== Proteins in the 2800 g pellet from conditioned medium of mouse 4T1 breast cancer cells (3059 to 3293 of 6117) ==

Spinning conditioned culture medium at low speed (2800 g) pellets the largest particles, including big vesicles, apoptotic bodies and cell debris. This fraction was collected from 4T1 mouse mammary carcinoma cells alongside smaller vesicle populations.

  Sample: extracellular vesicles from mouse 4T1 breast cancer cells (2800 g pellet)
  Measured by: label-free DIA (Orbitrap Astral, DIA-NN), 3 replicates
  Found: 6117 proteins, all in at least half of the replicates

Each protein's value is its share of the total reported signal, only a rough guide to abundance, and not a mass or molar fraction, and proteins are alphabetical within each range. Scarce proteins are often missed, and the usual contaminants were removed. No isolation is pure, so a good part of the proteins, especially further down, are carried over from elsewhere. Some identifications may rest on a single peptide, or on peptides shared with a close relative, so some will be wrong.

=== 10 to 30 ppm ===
  Alpha/beta hydrolase domain-containing protein 17A (Abhd17a)  usual location: cell membrane and endosome membrane
  Golgi resident protein GCP60 (Acbd3)  usual location: Golgi and mitochondrion
  Peroxisomal acyl-coenzyme A oxidase 3 (Acox3)  usual location: peroxisome
  Actin-like protein 6A (Actl6a)  usual location: nucleus
  Double-stranded RNA-specific adenosine deaminase (Adar)  usual location: cytoplasm and nucleus
  Adhesion G protein-coupled receptor E5 (Adgre5)  usual location: cell membrane and secreted
  Adipose-secreted signaling protein (Adissp)  usual location: secreted
  1,5-anhydro-D-fructose reductase (Akr1e2)  usual location: cytoplasm
  Ankyrin repeat domain-containing protein 46 (Ankrd46)  usual location: membrane
  Amine oxidase [copper-containing] 2 (Aoc2)  usual location: cell membrane
  Brefeldin A-inhibited guanine nucleotide-exchange protein 1 (Arfgef1)  usual location: cytoplasm and perinuclear region
  Arfaptin-1 (Arfip1)  usual location: Golgi
  Rho GTPase-activating protein 17 (Arhgap17)  usual location: membrane and cytoplasm
  Rho guanine nucleotide exchange factor 2 (Arhgef2)  usual location: cytoplasm and cytoskeleton
  Rho guanine nucleotide exchange factor 40 (Arhgef40)  usual location: cytoplasm
  Arpin (Arpin)  usual location: cell projection and lamellipodium
  Copper-transporting ATPase 1 (Atp7a)  usual location: Golgi and cell membrane
  ATP synthase mitochondrial F1 complex assembly factor 2 (Atpaf2)  usual location: mitochondrion
  Attractin (Atrn)  usual location: cell membrane
  Small ribosomal subunit protein mS38 (Aurkaip1)  usual location: mitochondrion and nucleus
  Beta-1,3-galactosyltransferase 6 (B3galt6)  usual location: Golgi
  2-oxoisovalerate dehydrogenase subunit alpha, mitochondrial (Bckdha)  usual location: mitochondrion
  Bcl-2-like protein 11 (Bcl2l11)  usual location: membrane and mitochondrion
  B2 bradykinin receptor (Bdkrb2)  usual location: cell membrane
  BolA-like protein 1 (Bola1)  usual location: mitochondrion
  Ribosome biogenesis protein BRX1 homolog (Brix1)  usual location: nucleus and nucleolus
  Guided entry of tail-anchored proteins factor CAMLG (Camlg)  usual location: endoplasmic reticulum
  Caspase-8 (Casp8)  usual location: cytoplasm and nucleus
  E3 ubiquitin-protein ligase CBL (Cbl)  usual location: cytoplasm and cell membrane
  C-C motif chemokine 20 (Ccl20)  usual location: secreted
  CCN family member 2 (Ccn2)  usual location: secreted and extracellular space
  Vacuolar fusion protein CCZ1 homolog (Ccz1)  usual location: lysosome
  Cell division cycle protein 27 homolog (Cdc27)  usual location: nucleus and cytoplasm
  Cyclin-dependent kinase 1 (Cdk1)  usual location: nucleus and cytoplasm
  Cyclin-dependent kinase 6 (Cdk6)  usual location: cytoplasm and nucleus
  Ceramide synthase 2 (Cers2)  usual location: endoplasmic reticulum
  Small ribosomal subunit protein mS37 (Chchd1)  usual location: mitochondrion and nucleus
  CLIP-associating protein 2 (Clasp2)  usual location: cytoplasm and cytoskeleton
  Claudin-12 (Cldn12)  usual location: cell junction and tight junction
  COMM domain-containing protein 1 (Commd1)  usual location: nucleus and cytoplasm
  Cyclic AMP-responsive element-binding protein 1 (Creb1)  usual location: nucleus
  CTD small phosphatase-like protein 2 (Ctdspl2)
  Cystathionine gamma-lyase (Cth)  usual location: cytoplasm
  Uncharacterized protein C6orf47 homolog (D17h6s53e)
  DDB1- and CUL4-associated factor 1 (Dcaf1)  usual location: cytoplasm and nucleus
  dCTP pyrophosphatase 1 (Dctpp1)  usual location: cytoplasm and cytosol
  DDRGK domain-containing protein 1 (Ddrgk1)  usual location: endoplasmic reticulum
  ATP-dependent RNA helicase DDX19A (Ddx19a)  usual location: cytoplasm and nucleus
  ATP-dependent RNA helicase DDX42 (Ddx42)  usual location: cytoplasm and nucleus
  Dehydrogenase/reductase SDR family member 13 (Dhrs13)  usual location: secreted
  Disco-interacting protein 2 homolog B (Dip2b)  usual location: cell projection and dendrite
  Exosome complex exonuclease RRP44 (Dis3)  usual location: cytoplasm and nucleus
  DnaJ homolog subfamily A member 4 (Dnaja4)  usual location: membrane
  DnaJ homolog subfamily B member 1 (Dnajb1)  usual location: cytoplasm and nucleus
  DnaJ homolog subfamily B member 4 (Dnajb4)  usual location: cytoplasm and cell membrane
  DnaJ homolog subfamily C member 7 (Dnajc7)  usual location: cytoplasm and nucleus
  Dedicator of cytokinesis protein 1 (Dock1)  usual location: cytoplasm and membrane
  Deoxyhypusine hydroxylase (Dohh)
  tRNA-dihydrouridine(20) synthase [NAD(P)+]-like (Dus2)  usual location: cytoplasm and endoplasmic reticulum
  Dymeclin (Dym)  usual location: cytoplasm and Golgi
  Protein EFR3 homolog A (Efr3a)  usual location: cell membrane and cytoplasm
  Eukaryotic translation initiation factor 4 gamma 2 (Eif4g2)
  Eukaryotic translation initiation factor 4H (Eif4h)  usual location: cytoplasm and perinuclear region
  EGF domain-specific O-linked N-acetylglucosamine transferase (Eogt)  usual location: endoplasmic reticulum
  Protein 4.1 (Epb41)  usual location: nucleus and cytoplasm
  Ephrin type-B receptor 3 (Ephb3)  usual location: cell membrane and cell projection
  Ephrin type-B receptor 4 (Ephb4)  usual location: cell membrane
  Exocyst complex component 8 (Exoc8)  usual location: cytoplasm and perinuclear region
  Exosome complex component RRP4 (Exosc2)  usual location: cytoplasm and nucleus
  Coagulation factor X (F10)  usual location: secreted
  Acyl-CoA 6-desaturase (Fads2)  usual location: endoplasmic reticulum
  Protein FAM98A (Fam98a)
  Peptidyl-prolyl cis-trans isomerase FKBP8 (Fkbp8)  usual location: mitochondrion
  Leucine-rich repeat transmembrane protein FLRT3 (Flrt3)  usual location: cell membrane and presynaptic cell membrane
  Formin-like protein 3 (Fmnl3)  usual location: cytoplasm and cell membrane
  Folylpolyglutamate synthase, mitochondrial (Fpgs)  usual location: mitochondrion and cytoplasm
  FERM domain-containing protein 4A (Frmd4a)  usual location: cytoplasm and cytoskeleton
  Polypeptide N-acetylgalactosaminyltransferase 4 (Galnt4)  usual location: Golgi
  Guanylate-binding protein 3 (Gbp3)  usual location: cytoplasm and perinuclear region
  Gap junction beta-3 protein (Gjb3)  usual location: cell membrane and cell junction
  GMP reductase 2 (Gmpr2)
  N-acetylglucosamine-1-phosphotransferase subunits alpha/beta (Gnptab)  usual location: Golgi
  Golgin subfamily A member 5 (Golga5)  usual location: Golgi
  G-protein coupled receptor 39 (Gpr39)  usual location: cell membrane
  General transcription factor II-I (Gtf2i)  usual location: cytoplasm and nucleus
  GTP-binding protein 4 (Gtpbp4)  usual location: nucleus and nucleolus
  Protein deacetylase HDAC6 (Hdac6)  usual location: cytoplasm and cytoskeleton
  Haloacid dehalogenase-like hydrolase domain-containing 5 (Hdhd5)
  E3 ubiquitin-protein ligase HECTD3 (Hectd3)  usual location: cytoplasm and perinuclear region
  3'-5' exoribonuclease HELZ2 (Helz2)  usual location: cytoplasm
  E3 ubiquitin-protein ligase HERC2 (Herc2)  usual location: cytoplasm and cytoskeleton
  3-keto-steroid reductase/17-beta-hydroxysteroid dehydrogenase 7 (Hsd17b7)  usual location: endoplasmic reticulum
  Heat shock 70 kDa protein 1-like (Hspa1l)
  Heat shock 70 kDa protein 4L (Hspa4l)  usual location: cytoplasm and nucleus
  Hsp70-binding protein 1 (Hspbp1)
  Protein HTATIP2 (Htatip2)  usual location: cytoplasm
  Intercellular adhesion molecule 1 (Icam1)  usual location: membrane
  Gamma-interferon-inducible lysosomal thiol reductase (Ifi30)  usual location: secreted and lysosome
  Integrator complex subunit 13 (IntS13)  usual location: nucleus and cytoplasm
  Iron-sulfur cluster assembly 2 homolog, mitochondrial (Isca2)  usual location: mitochondrion
  Pre-mRNA-splicing factor ISY1 homolog (Isy1)  usual location: nucleus
  Inositol 1,4,5-trisphosphate-gated calcium channel ITPR1 (Itpr1)  usual location: endoplasmic reticulum and cytoplasmic vesicle
  Intersectin-2 (Itsn2)  usual location: cytoplasm
  Importin subunit alpha-1 (Kpna2)  usual location: cytoplasm and nucleus
  Laminin subunit alpha-3 (Lama3)  usual location: secreted and extracellular space
  Inner nuclear membrane protein Man1 (Lemd3)  usual location: nucleus
  Legumain (Lgmn)  usual location: lysosome
  Lamin-B2 (Lmnb2)  usual location: nucleus
  Low-density lipoprotein receptor-related protein 6 (Lrp6)  usual location: cell membrane and endoplasmic reticulum
  Leucine-rich repeat-containing protein 7 (Lrrc7)  usual location: cytoplasm and postsynaptic density
  Large subunit GTPase 1 homolog (Lsg1)  usual location: cytoplasm and endoplasmic reticulum
  Lysosomal-trafficking regulator (Lyst)  usual location: cytoplasm
  m-AAA protease-interacting protein 1, mitochondrial (Maip1)  usual location: mitochondrion
  Microtubule-associated protein 1 light chain 3 beta (Map1lc3b)  usual location: cytoplasmic vesicle and autophagosome membrane
  Mitogen-activated protein kinase kinase kinase kinase 4 (Map4k4)  usual location: cytoplasm
  Methylmalonyl-CoA epimerase, mitochondrial (Mcee)  usual location: mitochondrion
  Mediator of RNA polymerase II transcription subunit 14 (Med14)  usual location: nucleus
  Mediator of RNA polymerase II transcription subunit 17 (Med17)  usual location: nucleus
  Mitochondrial intermediate peptidase (Mipep)  usual location: mitochondrion
  MIT domain-containing protein 1 (Mitd1)  usual location: late endosome membrane and midbody
  Corrinoid adenosyltransferase MMAB (Mmab)  usual location: mitochondrion
  Mas-related G-protein coupled receptor member E (Mrgpre)  usual location: cell membrane
  rRNA methyltransferase 3, mitochondrial (Mrm3)  usual location: mitochondrion
  Large ribosomal subunit protein bL19m (Mrpl19)  usual location: mitochondrion
  Large ribosomal subunit protein mL53 (Mrpl53)  usual location: mitochondrion
  Small ribosomal subunit protein uS11m (Mrps11)  usual location: mitochondrion
  Ribosome-recycling factor, mitochondrial (Mrrf)  usual location: mitochondrion
  DNA mismatch repair protein Msh2 (Msh2)  usual location: nucleus and chromosome
  DNA mismatch repair protein Msh6 (Msh6)  usual location: nucleus and chromosome
  Translation initiation factor IF-2, mitochondrial (Mtif2)  usual location: mitochondrion
  Mitochondrial transcription rescue factor 1 (Mtres1)  usual location: mitochondrion
  Unconventional myosin-Vb (Myo5b)  usual location: cytoplasm
  N-alpha-acetyltransferase 20 (Naa20)  usual location: cytoplasm and nucleus
  Nuclear cap-binding protein subunit 1 (Ncbp1)  usual location: nucleus and cytoplasm
  Protein arginine methyltransferase NDUFAF7, mitochondrial (Ndufaf7)  usual location: mitochondrion
  Protein NipSnap homolog 3B (Nipsnap3b)  usual location: cytoplasm and cytosol
  Non-POU domain-containing octamer-binding protein (Nono)  usual location: nucleus and nucleolus
  Nephronectin (Npnt)  usual location: secreted and extracellular space
  Diphosphoinositol polyphosphate phosphohydrolase 2 (Nudt4)  usual location: cytoplasm
  2'-5'-oligoadenylate synthase-like protein 2 (Oasl2)
  UDP-N-acetylglucosamine--peptide N-acetylglucosaminyltransferase 110 kDa subunit (Ogt)  usual location: cytoplasm and nucleus
  Oxysterol-binding protein-related protein 9 (Osbpl9)  usual location: late endosome membrane and Golgi
  Phosphofurin acidic cluster sorting protein 1 (Pacs1)  usual location: Golgi
  28 kDa heat- and acid-stable phosphoprotein (Pdap1)
  Phosducin-like protein (Pdcl)  usual location: cell projection and cilium
  3-phosphoinositide-dependent protein kinase 1 (Pdpk1)  usual location: cytoplasm and nucleus
  GPI alpha-1,4-mannosyltransferase I, stabilizing subunit (Pigx)  usual location: endoplasmic reticulum
  Phospholipase D1 (Pld1)  usual location: cytoplasm and perinuclear region
  Pleiotropic regulator 1 (Plrg1)  usual location: nucleus
  Phospholipid transfer protein (Pltp)  usual location: secreted and nucleus
  Phosphomannomutase 2 (Pmm2)  usual location: cytoplasm
  Retrovirus-related Pol polyprotein (Pol)
  DNA polymerase delta catalytic subunit (Pold1)  usual location: nucleus
  DNA-directed RNA polymerase III subunit RPC3 (Polr3c)  usual location: nucleus
  Peptidyl-prolyl cis-trans isomerase E (Ppie)  usual location: nucleus
  Protein phosphatase 1 regulatory subunit 12A (Ppp1r12a)  usual location: cytoplasm and cytoskeleton
  Serine/threonine-protein phosphatase 6 regulatory subunit 1 (Ppp6r1)  usual location: cytoplasm
  DNA primase large subunit (Prim2)
  5'-AMP-activated protein kinase subunit gamma-1 (Prkag1)
  Serine/threonine-protein kinase D3 (Prkd3)  usual location: cytoplasm and membrane
  Major prion protein (Prnp)  usual location: cell membrane and Golgi
  Serine protease 23 (Prss23)  usual location: secreted
  Serine protease 27 (Prss27)  usual location: secreted
  Phosphatidylserine synthase 1 (Ptdss1)  usual location: endoplasmic reticulum
  UPF0729 protein C18orf32 homolog (Q91WE4)  usual location: endoplasmic reticulum and lipid droplet
  Ras-related protein Rab-24 (Rab24)  usual location: cytoplasm and cytosol
  Ras-related protein Rab-33B (Rab33b)  usual location: Golgi and preautophagosomal structure membrane
  mRNA export factor (Rae1)  usual location: cytoplasm and nucleus
  Probable arginine--tRNA ligase, mitochondrial (Rars2)  usual location: mitochondrion
  RNA-binding protein 12 (Rbm12)  usual location: nucleus
  Oligoribonuclease, mitochondrial (Rexo2)  usual location: mitochondrion and cytoplasm
  MHC class II regulatory factor RFX1 (Rfx1)  usual location: nucleus
  Sphingosine 1-phosphate receptor 2 (S1pr2)  usual location: cell membrane
  Retinoid-inducible serine carboxypeptidase (Scpep1)  usual location: secreted
  Selenoprotein K (Selenok)  usual location: endoplasmic reticulum and cell membrane
  Phosphatidylcholine:ceramide cholinephosphotransferase 2 (Sgms2)  usual location: cell membrane and Golgi
  SH3 domain-containing kinase-binding protein 1 (Sh3kbp1)  usual location: cytoplasm and cytoskeleton
  SH3 and PX domain-containing protein 2A (Sh3pxd2a)  usual location: cytoplasm and cell projection
  Sodium-dependent phosphate transporter 2 (Slc20a2)  usual location: cell membrane and apical cell membrane
  Mitochondrial ornithine transporter 1 (Slc25a15)  usual location: mitochondrion
  Mitochondrial adenyl nucleotide antiporter SLC25A23 (Slc25a23)  usual location: mitochondrion
  Mitochondrial adenyl nucleotide antiporter SLC25A25 (Slc25a25)  usual location: mitochondrion
  Solute carrier family 25 member 32 (Slc25a32)  usual location: mitochondrion
  High affinity copper uptake protein 1 (Slc31a1)  usual location: cell membrane and early endosome membrane
  UDP-N-acetylglucosamine transporter (Slc35a3)  usual location: Golgi
  Zinc transporter ZIP13 (Slc39a13)  usual location: Golgi and cytoplasmic vesicle membrane
  Zinc transporter SLC39A7 (Slc39a7)  usual location: endoplasmic reticulum and Golgi
  Stromal membrane-associated protein 1 (Smap1)  usual location: cell membrane
  SWI/SNF-related matrix-associated actin-dependent regulator of chromatin subfamily A member 4 (Smarca4)  usual location: nucleus
  Sphingomyelin phosphodiesterase 4 (Smpd4)  usual location: endoplasmic reticulum and Golgi
  WD40 repeat-containing protein SMU1 (Smu1)  usual location: cytoplasm and nucleus
  Sorting nexin-12 (Snx12)  usual location: membrane
  Sorting nexin-18 (Snx18)  usual location: endomembrane system and endosome membrane
  Spartin (Spart)  usual location: cytoplasm and midbody
  Sphingosine kinase 1 (Sphk1)  usual location: cytoplasm and endosome membrane
  Signal peptide peptidase-like 2B (Sppl2b)  usual location: cell membrane and Golgi
  Squalene monooxygenase (Sqle)  usual location: microsome membrane and endoplasmic reticulum
  SRSF protein kinase 1 (Srpk1)  usual location: cytoplasm and nucleus
  Serine/arginine-rich splicing factor 2 (Srsf2)  usual location: nucleus and nucleoplasm
  Serine/arginine-rich splicing factor 5 (Srsf5)  usual location: nucleus
  Serine/arginine-rich splicing factor 9 (Srsf9)  usual location: nucleus
  Type 2 lactosamine alpha-2,3-sialyltransferase (St3gal6)  usual location: Golgi
  Signal transducing adapter molecule 2 (Stam2)  usual location: cytoplasm and early endosome membrane
  START domain-containing protein 10 (Stard10)  usual location: cell projection and cilium
  Metalloreductase STEAP4 (Steap4)  usual location: cell membrane and Golgi
  Stromal interaction molecule 1 (Stim1)  usual location: cell membrane and endoplasmic reticulum
  Syntaxin-2 (Stx2)  usual location: membrane
  Transcription elongation factor SPT6 (Supt6h)  usual location: nucleus
  Threonine--tRNA ligase 2, cytoplasmic (Tars3)  usual location: cytoplasm and nucleus
  Tubulin-specific chaperone D (Tbcd)  usual location: cell junction and tight junction
  Transcription elongation factor A protein 1 (Tcea1)  usual location: nucleus
  Tectonin beta-propeller repeat-containing protein 1 (Tecpr1)  usual location: cytoplasmic vesicle and autophagosome membrane
  Mitochondrial import inner membrane translocase subunit Tim17-A (Timm17a)  usual location: mitochondrion
  Transmembrane protein 143 (Tmem143)  usual location: membrane
  Transmembrane protein 184A (Tmem184a)  usual location: cell membrane and cytoplasm
  Transmembrane protease serine 4 (Tmprss4)  usual location: cell membrane and secreted
  182 kDa tankyrase-1-binding protein (Tnks1bp1)  usual location: nucleus and cytoplasm
  Target of Myb1 membrane trafficking protein (Tom1)  usual location: cytoplasm and endosome membrane
  TOM1-like protein 1 (Tom1l1)  usual location: Golgi and endosome membrane
  Tubulin alpha chain-like 3 (Tubal3)  usual location: cytoplasm and cytoskeleton
  UDP-N-acetylhexosamine pyrophosphorylase (Uap1)  usual location: cytoplasm and cytosol
  Ubiquitin-like modifier-activating enzyme 7 (Uba7)  usual location: cytoplasm and nucleus
  E3 ubiquitin-protein ligase UBR2 (Ubr2)  usual location: nucleus and chromosome
  E3 ubiquitin-protein ligase UBR3 (Ubr3)  usual location: membrane
  Ubiquitin-conjugating enzyme E2 variant 3 (Uevld)
  Ubiquitin-fold modifier 1 (Ufm1)  usual location: nucleus and cytoplasm
  Vesicle-associated membrane protein 7 (Vamp7)  usual location: cytoplasmic vesicle and secretory vesicle membrane
  Tryptophan--tRNA ligase, mitochondrial (Wars2)  usual location: mitochondrion
  WD repeat domain phosphoinositide-interacting protein 4 (Wdr45)  usual location: preautophagosomal structure and cytoplasm
  WAS/WASL-interacting protein family member 1 (Wipf1)  usual location: cytoplasmic vesicle and cytoplasm
  Zinc finger CCCH domain-containing protein 15 (Zc3h15)  usual location: cytoplasm and nucleus
  Palmitoyltransferase ZDHHC3 (Zdhhc3)  usual location: Golgi
  Zinc finger protein-like 1 (Zfpl1)  usual location: Golgi
  Centromere/kinetochore protein zw10 homolog (Zw10)  usual location: cytoplasm and endoplasmic reticulum
  Zinc finger ZZ-type and EF-hand domain-containing protein 1 (Zzef1)